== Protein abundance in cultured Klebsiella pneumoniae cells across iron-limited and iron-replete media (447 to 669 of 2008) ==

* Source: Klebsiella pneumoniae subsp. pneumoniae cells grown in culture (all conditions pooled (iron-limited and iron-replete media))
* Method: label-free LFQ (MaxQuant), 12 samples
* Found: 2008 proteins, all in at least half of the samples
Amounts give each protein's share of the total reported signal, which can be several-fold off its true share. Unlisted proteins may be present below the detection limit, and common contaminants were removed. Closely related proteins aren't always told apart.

Biotin carboxyl carrier protein of acetyl-CoA carboxylase (accB): 0.043%; NAD-dependent malic enzyme (maeA): 0.043%; Peptidoglycan-associated lipoprotein (pal): 0.043%; Adenylyl-sulfate kinase (cysC): 0.042%; Soluble cytochrome b562 (cybC): 0.042%; HemY N-terminal domain-containing protein (hemY): 0.042%; D-2-hydroxyglutarate dehydrogenase (ydiJ): 0.042%; Dihydroorotase (pyrC): 0.042%; Signal recognition particle protein (ffh): 0.042%; Integration host factor subunit beta (ihfB): 0.041%; Peptide deformylase (def): 0.041%; 2,5-diketo-D-gluconate reductase A (dkgA): 0.041%; Transcriptional regulator (LysR family) (yfeR): 0.041%; 8-amino-7-oxononanoate synthase (KPN_01803): 0.041%; 1-(5-phosphoribosyl)-5-[(5-phosphoribosylamino)methylideneamino] imidazole-4-carboxamide isomerase (hisA): 0.04%; Gluconokinase (gntK): 0.04%; Probable malate:quinone oxidoreductase (mqo): 0.04%.
Glucokinase (glk): 0.04%; 3-oxoacyl-[acyl-carrier-protein] synthase 2 (fabF): 0.04%; 3-octaprenyl-4-hydroxybenzoate carboxy-lyase (ubiD): 0.04%; Biotin sulfoxide reductase (KPN_00642): 0.039%; 1,4-alpha-glucan branching enzyme GlgB (glgB): 0.039%; UDP-N-acetylmuramoyl-L-alanyl-D-glutamate--2,6-diaminopimelate ligase (murE): 0.039%; serine-type D-Ala-D-Ala carboxypeptidase (dacA): 0.039%; Probable phosphatase KPN78578_10290 (KPN78578_10290): 0.039%; RNA polymerase-binding transcription factor DksA (dksA): 0.039%; Ribonucleoside-diphosphate reductase 1 subunit beta (nrdB): 0.039%; 2,3-bisphosphoglycerate-independent phosphoglycerate mutase (yibO): 0.039%; Glutamate--cysteine ligase (gshA): 0.039%; Integration host factor subunit alpha (ihfA): 0.038%; Exopolyphosphatase (ppx): 0.038%; cysteine-S-conjugate beta-lyase (metC): 0.038%; Adenosine deaminase (add): 0.038%; Dipeptide transport protein (dppA): 0.038%.
Transcription elongation factor GreA (greA): 0.038%; Low specificity L-threonine aldolase (ltaE): 0.038%; L,D-TPase catalytic domain-containing protein (ybiS): 0.038%; Pyruvate dehydrogenase [ubiquinone] (poxB): 0.038%; L-aspartate oxidase (nadB): 0.038%; 3-isopropylmalate dehydratase small subunit (leuD): 0.037%; 4-hydroxy-3-methylbut-2-en-1-yl diphosphate synthase (flavodoxin) (ispG): 0.037%; S1 motif domain-containing protein (yhgF): 0.037%; Z-ring associated protein G (yhcB): 0.036%; Sugar phosphatase YidA (yidA): 0.036%; Formate-dependent phosphoribosylglycinamide formyltransferase (purT): 0.036%; Chaperone protein DnaJ (dnaJ): 0.036%; 2-iminobutanoate/2-iminopropanoate deaminase (yjgF): 0.036%; High-affinity branched-chain amino acid transport protein (ABC superfamily, peri_bind) (livK): 0.036%; Response regulator in two-component regulatory system with PhoQ, regulates gene expression at low (phoP): 0.036%; 4-hydroxy-tetrahydrodipicolinate reductase (dapB): 0.036%; Imidazole glycerol phosphate synthase subunit HisH (hisH): 0.035%.
Polyphosphate kinase (ppk): 0.035%; Pectinesterase (ybhC): 0.035%; Alpha-1,4 glucan phosphorylase (glgP): 0.035%; Nicotinate-nucleotide pyrophosphorylase [carboxylating] (nadC): 0.035%; 3-hydroxyacyl-[acyl-carrier-protein] dehydratase FabZ (fabZ): 0.035%; Uridine phosphorylase (udp): 0.035%; Glucosamine-6-phosphate deaminase (nagB): 0.035%; Nitrogen assimilation by glutamine synthetase (ATase) regulatory protein (P-II) (glnB): 0.035%; Protein-export protein SecB (secB): 0.035%; Large ribosomal subunit protein uL23 (rplW): 0.035%; Cell envelope integrity inner membrane protein TolA (KPN_01758): 0.034%; Phosphoheptose isomerase (gmhA): 0.034%; Putrescine-binding periplasmic protein (potF): 0.034%; Methylthioribose-1-phosphate isomerase (mtnA): 0.034%; Glycoprotein/polysaccharide metabolism (ybaY): 0.034%; Formyltetrahydrofolate deformylase (purU): 0.034%; Lactoylglutathione lyase (gloA): 0.034%.
Metal-dependent carboxypeptidase (KPN_01570): 0.034%; Cytoskeleton protein RodZ (rodZ): 0.034%; Lipoprotein (nlpA): 0.034%; Putative NAD(P)H nitroreductase (ydjA): 0.034%; CoA-binding domain-containing protein (yccU): 0.034%; Homoserine kinase (thrB): 0.033%; Peptide methionine sulfoxide reductase MsrA (msrA): 0.033%; 3-dehydroquinate synthase (aroB): 0.033%; S-transferase (yghU): 0.033%; Fumarate hydratase class II (fumC): 0.033%; Histidinol dehydrogenase (hisD): 0.033%; Quinone reductase (yieF): 0.033%; Fe/S biogenesis protein NfuA (nfuA): 0.033%; Surface assembly of capsule (wzi): 0.033%; Protein tas (tas): 0.032%; Glutamate-1-semialdehyde 2,1-aminomutase (hemL): 0.032%; Efflux pump membrane transporter (acrD): 0.032%.
Probable ATP-binding protein YheS (yheS): 0.032%; Probable Fe(2+)-trafficking protein (KPN78578_33300): 0.032%; DNA polymerase I (polA): 0.032%; Phosphofructokinase (pfkB): 0.032%; Universal stress protein E (ydaA): 0.031%; ATP synthase epsilon chain (atpC): 0.031%; Short-chain dehydrogenase/reductase (KPN_02980): 0.031%; Uroporphyrinogen III methylase (hemX): 0.031%; Alpha helix protein (yicC): 0.031%; Holliday junction branch migration complex subunit RuvB (ruvB): 0.031%; Periplasmic oligopeptide-binding protein OppA (oppA): 0.031%; Trehalose 6-phosphate phosphatase (otsB): 0.031%; Large-conductance mechanosensitive channel (mscL): 0.031%; Negative modulator of initiation of replication (seqA): 0.031%; Xanthine-guanine phosphoribosyltransferase (gpt): 0.031%; DNA ligase (ligA): 0.031%; Aldo/keto reductase (KPN_00525): 0.031%.
Lipoprotein (yiaF): 0.03%; Cytochrome d terminal oxidase, polypeptide subunit I (cydA): 0.03%; Taurine ATP-binding component of a transport system (tauB): 0.03%; HTH-type transcriptional regulator KdgR (kdgR): 0.03%; N5-carboxyaminoimidazole ribonucleotide synthase (purK): 0.03%; Protein ApaG (apaG): 0.03%; Transcriptional regulator for cysteine regulon (cysB): 0.029%; Pyrroline-5-carboxylate reductase (proC): 0.029%; Acetolactate synthase (ilvB): 0.029%; Transcription-repair-coupling factor (mfd): 0.029%; peptidase Do (degQ): 0.029%; Thioredoxin protein (ybbN): 0.029%; Methionine aminopeptidase (map): 0.029%; Arginine 3rd transport system periplasmic binding protein (artI): 0.029%; Acetylornithine deacetylase (argE): 0.029%; Ribose-5-phosphate isomerase A (rpiA): 0.029%; DNA topoisomerase 1 (topA): 0.028%.
Phosphoglucosamine mutase (glmM): 0.028%; Nucleoid-associated protein KPN78578_25800 (KPN78578_25800): 0.028%; Periplasmic trehalase (treA): 0.028%; YCII-related domain-containing protein (yciI): 0.028%; Riboflavin synthase (ribC): 0.028%; Glycine--tRNA ligase alpha subunit (glyQ): 0.028%; Bifunctional protein FolD (folD): 0.028%; Bifunctional protein GlmU (glmU): 0.028%; Glucans biosynthesis protein G (mdoG): 0.028%; Chaperone protein HscA (hscA): 0.028%; Aspartate--ammonia ligase (asnA): 0.028%; Peptidyl-prolyl cis-trans isomerase (slyD): 0.028%; Penicillin-binding protein 1B (mrcB): 0.028%; Oxygen-insensitive NAD(P)H nitroreductase (nfnB): 0.028%; Lipoprotein (ybjP): 0.028%; Vitamin B12 transporter BtuB (btuB): 0.028%; Fumarate reductase flavoprotein subunit (frdA): 0.028%.
Shikimate kinase 1 (aroK): 0.027%; Ferric uptake regulation protein (fur): 0.027%; Dihydroorotate dehydrogenase (quinone) (pyrD): 0.027%; Dienelactone hydrolase (ysgA): 0.027%; Ribosome-binding factor A (rbfA): 0.027%; Aminotransferase class I/classII large domain-containing protein (yfdZ): 0.027%; Purine nucleoside phosphoramidase (ycfF): 0.027%; Glycine/betaine/choline transport protein, osmoprotection (ABC superfamily, peri_bind) (yehZ): 0.027%; Bifunctional chorismate mutase/prephenate dehydratase (pheA): 0.027%; Cold shock protein 7.4, transcriptional activator of hns (cspA): 0.027%; Acetolactate synthase (ilvG): 0.027%; Outer membrane lipoprotein RcsF (rcsF): 0.027%; Gamma-aminobutyraldehyde dehydrogenase (ydcW): 0.026%; Arsenate reductase (yfgD): 0.026%; Glucose-1-phosphate adenylyltransferase (glgC): 0.026%; Glycerol-3-phosphate acyltransferase (plsB): 0.026%; Scaffolding protein for murein-synthesising holoenzyme (mipA): 0.026%.
Transcriptional regulator SlyA (slyA): 0.026%; Regulator of ribonuclease activity B (yjgD): 0.026%; Cell division topological specificity factor (minE): 0.026%; NADP-dependent malic enzyme (maeB): 0.026%; Glutamate 5-kinase (proB): 0.026%; Peptidase M48 domain-containing protein (yggG): 0.026%; UDP-N-acetylmuramoyl-tripeptide--D-alanyl-D-alanine ligase (murF): 0.026%; ABC-type sugar transport system, ATPase component (KPN_00640): 0.026%; Periplasmic beta-glucosidase (bglX): 0.025%; Phosphoribosylamine--glycine ligase (purD): 0.025%; Phosphatase (yibN): 0.025%; Intermembrane phospholipid transport system binding protein MlaC (yrbC): 0.025%; Flavodoxin (fldA): 0.025%; Ferritin (ftn): 0.025%; Phosphoserine phosphatase (serB): 0.025%; Universal stress protein (uspA): 0.025%; Transcription antitermination protein NusB (nusB): 0.025%.
Glucans biosynthesis protein D (ydcG): 0.025%; Arc family DNA-binding protein (KPN_00419): 0.025%; Succinate dehydrogenase iron-sulfur subunit (sdhB): 0.025%; Phosphatidylserine decarboxylase proenzyme (psd): 0.024%; Translation initiation factor IF-1 (infA): 0.024%; Selenide, water dikinase (selD): 0.024%; Regulator of ribonuclease activity A (rraA): 0.024%; Mg/Co/Ni transporter MgtE (KPN_03856): 0.024%; Ribulose-phosphate 3-epimerase (rpe): 0.024%; NADH:flavin oxidoreductase/NADH oxidase (KPN_01757): 0.024%; Regulator (yheO): 0.024%; Glyoxylate/hydroxypyruvate reductase B (ghrB): 0.024%; Dipeptidyl carboxypeptidase (dcp): 0.024%; Transcriptional regulatory protein RcsB (rcsB): 0.024%; NAD(P)H-flavin reductase (fre): 0.024%; Soluble pyridine nucleotide transhydrogenase (sthA): 0.024%; Phage shock protein, inner membrane protein (pspA): 0.024%.
Periplasmic protein (spy): 0.024%; tRNA/rRNA methyltransferase (yfiF): 0.024%; Single-stranded DNA-binding protein 1 (ssb1): 0.024%; PTS enzyme IID, mannose-specific (manZ): 0.024%; Cytokinin riboside 5'-monophosphate phosphoribohydrolase (KPN_02004): 0.024%; Glutamate/aspartate periplasmic binding protein (gltI): 0.024%; Membrane protein insertase YidC (yidC): 0.024%; Beta sliding clamp (dnaN): 0.024%; Outer membrane protein assembly factor BamB (yfgL): 0.023%; Hypoxanthine phosphoribosyltransferase (hpt): 0.023%; tRNA-modifying protein YgfZ (ygfZ): 0.023%; GTP pyrophosphokinase (relA): 0.023%; Outer-membrane lipoprotein carrier protein (lolA): 0.023%; Replicative DNA helicase (dnaB): 0.023%; YcaO domain-containing protein (ycaO): 0.023%; Protein translocase subunit SecY (prlA): 0.023%; Dehydrogenase, NAD(P)-binding (yncB): 0.023%.
S-methylmethionine:homocysteine methyltransferase (mmuM): 0.023%; Pyridoxine 5'-phosphate synthase (pdxJ): 0.022%; Xaa-Pro dipeptidase (pepQ): 0.022%; Kinase (KPN_03913): 0.022%; 2-amino-3-ketobutyrate coenzyme A ligase (kbl): 0.022%; Orotate phosphoribosyltransferase (pyrE): 0.022%; Isomerase (ycgM): 0.022%; Uridine diphosphate galacturonate 4-epimerase (uge): 0.022%; Inositol-1-monophosphatase (suhB): 0.022%; GTPase Der (der): 0.022%; Biosynthetic arginine decarboxylase (speA): 0.022%; Suppresses inhibitory activity of CsrA (tldD): 0.021%; Glutamate-pyruvate aminotransferase AlaA (yfbQ): 0.021%; Pantothenate synthetase (panC): 0.021%; Glutathione-like synthetase (ygiC): 0.021%; HTH-type transcriptional repressor PurR (purR): 0.021%; Ubiquinone/menaquinone biosynthesis C-methyltransferase UbiE (ubiE): 0.021%.
RNA polymerase-associated protein RapA (rapA): 0.021%; Bifunctional glutamine synthetase adenylyltransferase/adenylyl-removing enzyme (glnE): 0.021%.